Title: MGAL_10B049307, Malate dehydrogenase in Mytilus galloprovincialis

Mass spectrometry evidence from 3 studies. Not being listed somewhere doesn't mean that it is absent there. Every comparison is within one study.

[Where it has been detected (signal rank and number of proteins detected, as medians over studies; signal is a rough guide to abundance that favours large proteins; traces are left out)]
  gill	no. 120 of 3600 (1 study)
  hemocytes	no. 81 of 1100 (1 study)
  oocytes	no. 440 of 2700 (1 study)